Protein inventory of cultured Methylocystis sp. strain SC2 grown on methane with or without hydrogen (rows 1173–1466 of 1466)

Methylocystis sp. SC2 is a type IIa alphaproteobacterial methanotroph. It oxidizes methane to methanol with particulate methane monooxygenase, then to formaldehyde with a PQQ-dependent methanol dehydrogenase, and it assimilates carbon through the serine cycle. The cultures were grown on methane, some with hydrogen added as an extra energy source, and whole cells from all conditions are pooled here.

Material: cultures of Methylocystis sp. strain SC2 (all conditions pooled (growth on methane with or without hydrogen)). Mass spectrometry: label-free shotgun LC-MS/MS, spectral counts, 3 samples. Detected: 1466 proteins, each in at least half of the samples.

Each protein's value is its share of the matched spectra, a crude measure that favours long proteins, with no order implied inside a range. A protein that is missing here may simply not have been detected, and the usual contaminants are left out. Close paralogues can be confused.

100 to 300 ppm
- A0A3G8M432, Thiol:disulfide oxidoreductase
- ald, Alanine dehydrogenase
- aroQ, 3-dehydroquinate dehydratase
- coaA, Pantothenate kinase
- cobA, Uroporphyrinogen-III C-methyltransferase
- dnaG, DNA primase
- EHO51_00500, Sodium:solute symporter
- EHO51_00595, biotin--[biotin carboxyl-carrier protein] ligase
- EHO51_00645, Pseudouridine synthase
- EHO51_00725, Phosphorylase
- EHO51_01085, histidine kinase
- EHO51_01375, DUF1214 domain-containing protein
- EHO51_01475, CsbD family protein
- EHO51_01590, aldehyde dehydrogenase (NAD(+))
- EHO51_01595, 2-oxoadipate dioxygenase/decarboxylase
- EHO51_01600, NAD-dependent epimerase/dehydratase family protein
- EHO51_01615, Anti-sigma factor antagonist
- EHO51_01625, NAD-glutamate dehydrogenase
- EHO51_02155, Blue-light-activated histidine kinase
- EHO51_02335, DUF2380 domain-containing protein
- EHO51_02630, Uncharacterized protein
- EHO51_02905, Uncharacterized protein
- EHO51_04245, FAD-dependent oxidoreductase
- EHO51_04615, NAD-dependent succinate-semialdehyde dehydrogenase
- EHO51_05545, Cold-shock protein
- EHO51_06215, L-aspartate oxidase
- EHO51_06640, Thioredoxin
- EHO51_06650, Uncharacterized protein
- EHO51_08335, Ribonuclease T
- EHO51_08790, Molybdopterin molybdenumtransferase
- EHO51_09245, HlyD family efflux transporter periplasmic adaptor subunit
- EHO51_09655, Heme chaperone HemW
- EHO51_09695, DUF934 domain-containing protein
- EHO51_10455, Antitoxin
- EHO51_10535, TPM domain-containing protein
- EHO51_11135, Homogentisate 1,2-dioxygenase
- EHO51_11195, Enoyl-CoA hydratase/isomerase family protein
- EHO51_11265, HupE/UreJ family protein
- EHO51_11850, TetR family transcriptional regulator
- EHO51_11895, ATP-binding cassette domain-containing protein
- EHO51_13085, Uncharacterized protein
- EHO51_13945, NAD-dependent epimerase/dehydratase family protein
- EHO51_14065, Cell division protein ZapA
- EHO51_14255, Carboxymuconolactone decarboxylase family protein
- EHO51_15370, OmpA family protein
- EHO51_15565, Glucose 1-dehydrogenase
- EHO51_15600, HlyC/CorC family transporter
- EHO51_16520, Group III truncated hemoglobin
- F7D13_00080, PRC-barrel domain containing protein
- F7D13_00140, Arylesterase
- F7D13_00435, Aldose 1-epimerase family protein
- F7D13_00755, DUF2478 domain-containing protein
- F7D13_01720, DoxX family membrane protein
- F7D13_01855, WD40 repeat domain-containing protein
- F7D13_01960, 3'(2'),5'-bisphosphate nucleotidase CysQ
- F7D13_03250, PLP-dependent aminotransferase family protein
- F7D13_03410, ABC-F family ATP-binding cassette domain-containing protein
- F7D13_03910, Enoyl-CoA hydratase
- F7D13_05795, Protein tyrosine phosphatase
- F7D13_05845, Alpha/beta hydrolase
- F7D13_05865, Uncharacterized protein
- F7D13_05945, Polyprenyl synthetase family protein
- F7D13_06110, Efflux RND transporter periplasmic adaptor subunit
- F7D13_06420, RluA family pseudouridine synthase
- F7D13_06450, Polyketide cyclase
- F7D13_07925, Thioredoxin domain-containing protein
- F7D13_08005, Fe2+-dependent dioxygenase
- F7D13_08060, MxaH protein
- F7D13_08070, VWA domain-containing protein
- F7D13_09495, Nucleoside deaminase
- F7D13_09685, Pseudouridine synthase
- F7D13_09885, Thiamine-phosphate synthase
- F7D13_10985, TIGR02302 family protein
- F7D13_11680, Phosphohydrolase
- F7D13_11950, YmdB family metallophosphoesterase
- F7D13_12045, 3-oxoacyl-ACP reductase
- F7D13_13200, Universal stress protein
- F7D13_13390, Invasion associated locus B family protein
- F7D13_13715, FAD-binding protein
- F7D13_13800, MOSC domain-containing protein
- F7D13_14280, ATP phosphoribosyltransferase
- F7D13_15040, DUF2948 family protein
- F7D13_15565, GGDEF domain-containing protein
- F7D13_15610, Glutathione S-transferase
- F7D13_16020, Uncharacterized protein
- fabI_1, Enoyl-[acyl-carrier-protein] reductase
- glnD, Bifunctional uridylyltransferase/uridylyl-removing enzyme
- glyQ, Glycine--tRNA ligase alpha subunit
- gpt, Xanthine-guanine phosphoribosyltransferase
- grxC, Glutaredoxin
- gst_1, Methyltransferase
- hflX, GTPase HflX
- holA, DNA polymerase III subunit delta
- ku, Non-homologous end joining protein Ku
- LMG27198_00650, Methylmalonyl-CoA mutase
- LMG27198_06410, Acriflavine resistance protein B
- LMG27198_21280, Aminodeoxychorismate/anthranilate synthase component II
- LMG27198_46220, ABC transporter substrate-binding protein
- lptC, LPS export ABC transporter periplasmic protein LptC
- metC, Cystathionine beta-lyase
- metXA, Homoserine O-acetyltransferase
- mnmA, tRNA-specific 2-thiouridylase MnmA
- moaC, Cyclic pyranopterin monophosphate synthase
- mraY, Phospho-N-acetylmuramoyl-pentapeptide-transferase
- mtnA, Methylthioribose-1-phosphate isomerase
- nadK, NAD kinase
- prfA, Peptide chain release factor 1
- putA, Bifunctional protein PutA
- pyrB, Aspartate carbamoyltransferase
- sufC, ABC transporter ATP-binding protein
- xth, Exodeoxyribonuclease III

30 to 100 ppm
- A0A3G8M282, Pirin family protein
- aroE, Shikimate dehydrogenase (NADP(+))
- ccmI, C-type cytochrome biogenesis protein CcmI
- cobJ, Precorrin-3B C(17)-methyltransferase
- cobM, Precorrin-4 C(11)-methyltransferase
- cobU, Bifunctional adenosylcobalamin biosynthesis protein
- cysE, Serine acetyltransferase
- dapF, Diaminopimelate epimerase
- ddpX, D-alanyl-D-alanine dipeptidase
- def, Peptide deformylase
- dusB, tRNA-dihydrouridine synthase
- dut, Deoxyuridine 5'-triphosphate nucleotidohydrolase
- EHO51_00820, TetR/AcrR family transcriptional regulator
- EHO51_00875, FAD-binding protein
- EHO51_00915, HupE/UreJ family protein
- EHO51_00950, Glutathione peroxidase
- EHO51_01210, histidine kinase
- EHO51_01220, PepSY domain-containing protein
- EHO51_01660, Uncharacterized protein
- EHO51_01785, DUF1134 domain-containing protein
- EHO51_02450, DUF4189 domain-containing protein
- EHO51_02960, N-acetyltransferase
- EHO51_03065, ABC transporter ATP-binding protein
- EHO51_03340, Uncharacterized oxidoreductase YghA
- EHO51_03525, Xanthine dehydrogenase family protein molybdopterin-binding subunit
- EHO51_04325, Class I SAM-dependent methyltransferase
- EHO51_04635, Acyl-CoA thioesterase 2
- EHO51_04945, Helix-turn-helix domain-containing protein
- EHO51_05285, Chromosome segregation protein SMC
- EHO51_05470, Glutathione S-transferase family protein
- EHO51_05485, HAD family hydrolase
- EHO51_05675, Rrf2 family transcriptional regulator
- EHO51_05720, Mth938-like domain-containing protein
- EHO51_06205, Class I SAM-dependent methyltransferase
- EHO51_06210, Probable nicotinate-nucleotide pyrophosphorylase [carboxylating]
- EHO51_06255, Rrf2 family transcriptional regulator
- EHO51_06340, Replicative DNA helicase
- EHO51_06930, Aminoacyl-tRNA hydrolase
- EHO51_07105, Methyltransferase domain-containing protein
- EHO51_07225, RsmB/NOP family class I SAM-dependent RNA methyltransferase
- EHO51_07390, LysM peptidoglycan-binding domain-containing protein
- EHO51_07715, LuxR family transcriptional regulator
- EHO51_07745, Uncharacterized protein
- EHO51_07885, Uncharacterized protein
- EHO51_08385, Molecular chaperone
- EHO51_08400, TonB-dependent receptor
- EHO51_09030, Branched-chain amino acid ABC transporter substrate-binding protein
- EHO51_09100, histidine kinase
- EHO51_09725, Protein tas
- EHO51_09755, SDR family oxidoreductase
- EHO51_09785, Alkaline proteinase inhibitor/ Outer membrane lipoprotein Omp19 domain-containing protein
- EHO51_09915, Aminotransferase
- EHO51_10045, Cytochrome c-type biogenesis protein
- EHO51_10300, Transglutaminase family protein
- EHO51_10490, DUF1491 family protein
- EHO51_10505, CAP domain-containing protein
- EHO51_10960, Glycosyl-4,4'-diaponeurosporenoate acyltransferase
- EHO51_11225, Glycosyltransferase family 1 protein
- EHO51_11480, Uncharacterized protein
- EHO51_11505, DUF1737 domain-containing protein
- EHO51_12435, 3-oxoacid CoA-transferase subunit A
- EHO51_12720, HPr family phosphocarrier protein
- EHO51_13305, Alpha/beta fold hydrolase
- EHO51_13385, RNA-binding protein
- EHO51_13605, ATP-binding cassette domain-containing protein
- EHO51_14015, Sel1 repeat family protein
- EHO51_14445, Cyclic nucleotide-binding domain-containing protein
- EHO51_14870, Twin-arginine translocation signal domain-containing protein
- EHO51_14930, L,D-TPase catalytic domain-containing protein
- EHO51_15090, NUDIX domain-containing protein
- EHO51_15120, FAD-binding oxidoreductase
- EHO51_15200, AMP nucleosidase
- EHO51_15680, adenosine deaminase
- EHO51_16405, DUF3617 family protein
- EHO51_16540, Fe2+-dependent dioxygenase
- EHO51_16765, Uncharacterized protein
- EHO51_16820, 2Fe-2S iron-sulfur cluster binding domain-containing protein
- EHO51_16880, SufE family protein
- EHO51_16905, Iron-sulfur cluster assembly accessory protein
- EHO51_16930, Electron transfer flavoprotein subunit alpha/FixB family protein
- EHO51_17455, Sigma-54-dependent Fis family transcriptional regulator
- EHO51_17460, histidine kinase
- EHO51_17465, hydrogenase (acceptor)
- EHO51_17950, Uncharacterized protein
- EHO51_19405, DUF4365 domain-containing protein
- EHO51_19685, GIY-YIG nuclease family protein
- exbB, Biopolymer transport protein ExbB
- F7D13_00365, Tetratricopeptide repeat protein
- F7D13_00480, DNA polymerase III subunit delta
- F7D13_00775, NUDIX hydrolase
- F7D13_01020, rRNA methylase
- F7D13_01785, Threonylcarbamoyl-AMP synthase
- F7D13_01840, histidine kinase
- F7D13_02100, 5-formyltetrahydrofolate cyclo-ligase
- F7D13_02165, Glycosyltransferase family 4 protein
- F7D13_02445, Plasmid stabilization protein
- F7D13_02510, DUF2865 domain-containing protein
- F7D13_02560, GNAT family N-acetyltransferase
- F7D13_02980, DUF2155 domain-containing protein
- F7D13_03385, Lipoprotein-releasing ABC transporter permease subunit
- F7D13_04395, Uncharacterized protein
- F7D13_04500, DUF3422 domain-containing protein
- F7D13_04520, Uncharacterized protein
- F7D13_04880, Uncharacterized protein
- F7D13_04920, MMPL family transporter
- F7D13_05500, YchJ family protein
- F7D13_05640, CdiI immunity protein domain-containing protein
- F7D13_06155, JAB domain-containing protein
- F7D13_06165, Competence/damage-inducible protein A
- F7D13_06185, Uncharacterized protein
- F7D13_06555, SDR family oxidoreductase
- F7D13_06570, Glycoside hydrolase family 25 protein
- F7D13_06655, GMC family oxidoreductase
- F7D13_07200, Transporter substrate-binding domain-containing protein
- F7D13_08050, Oxygen sensor histidine kinase NreB
- F7D13_08300, LysR family transcriptional regulator
- F7D13_08640, Lipoprotein
- F7D13_08705, Uncharacterized protein
- F7D13_09005, Serine/threonine-protein phosphatase
- F7D13_09170, TolC family outer membrane protein
- F7D13_09320, Tim44 domain-containing protein
- F7D13_09695, Patatin-like phospholipase family protein
- F7D13_10330, cytochrome-c oxidase
- F7D13_10630, Uncharacterized protein
- F7D13_10730, NAD(P)-dependent oxidoreductase
- F7D13_10830, RHS repeat protein
- F7D13_11470, LapA family protein
- F7D13_11520, Magnesium transporter
- F7D13_11840, ATP-binding cassette domain-containing protein
- F7D13_11945, Aminodeoxychorismate synthase component I
- F7D13_12065, Efflux RND transporter periplasmic adaptor subunit
- F7D13_12595, DUF447 family protein
- F7D13_12745, Copper resistance protein CopC
- F7D13_13015, Alpha/beta fold hydrolase
- F7D13_13315, AI-2E family transporter
- F7D13_14060, Surface-adhesin protein E-like domain-containing protein
- F7D13_14105, RDD family protein
- F7D13_15530, TlpA family protein disulfide reductase
- F7D13_15545, Helix-turn-helix transcriptional regulator
- F7D13_15555, PepSY domain-containing protein
- F7D13_15905, Peptidase M14
- F7D13_16000, Rrf2 family transcriptional regulator
- F7D13_18145, Uncharacterized protein
- fmt, Methionyl-tRNA formyltransferase
- galK, Galactokinase
- glgC, Glucose-1-phosphate adenylyltransferase
- gltX_1, Glutamate--tRNA ligase
- gltX_2, Glutamate--tRNA ligase
- hemF, Oxygen-dependent coproporphyrinogen-III oxidase
- ispE, 4-diphosphocytidyl-2-C-methyl-D-erythritol kinase
- ispH1, 4-hydroxy-3-methylbut-2-enyl diphosphate reductase
- LMG27198_00300, Alpha-1,4 glucan phosphorylase
- LMG27198_00790, Exodeoxyribonuclease III
- LMG27198_05450, Rhodanese domain-containing protein
- LMG27198_09440, Hopanoid biosynthesis associated radical SAM protein HpnH
- LMG27198_28020, Cobalamin biosynthesis protein CobW
- LMG27198_42430, Pyridoxamine 5'-phosphate oxidase
- LMG27198_48470, PBP domain-containing protein
- mazG, Nucleoside triphosphate pyrophosphohydrolase
- mdoD, Glucan biosynthesis protein D
- mdoH, Glucans biosynthesis glucosyltransferase H
- minC, Probable septum site-determining protein MinC
- moaD, Molybdopterin converting factor subunit 1
- mutL, DNA mismatch repair protein MutL
- mutS, DNA mismatch repair protein MutS
- nifH, Nitrogenase iron protein
- nosF, ABC transporter ATP-binding protein
- nrdJ, Vitamin B12-dependent ribonucleotide reductase
- nth, Endonuclease III
- nuoK, NADH-quinone oxidoreductase subunit K
- obg, GTPase Obg
- phaZ, Polyhydroxyalkanoate depolymerase
- purK, N5-carboxyaminoimidazole ribonucleotide synthase
- purQ, Phosphoribosylformylglycinamidine synthase subunit PurQ
- queF, NADPH-dependent 7-cyano-7-deazaguanine reductase
- recJ, Single-stranded-DNA-specific exonuclease RecJ
- ribD, Riboflavin biosynthesis protein RibD
- rlmE, Ribosomal RNA large subunit methyltransferase E
- rplR, Large ribosomal subunit protein uL18
- ruvX, Putative pre-16S rRNA nuclease
- thiC, Phosphomethylpyrimidine synthase
- thyA, Thymidylate synthase
- tmk, Thymidylate kinase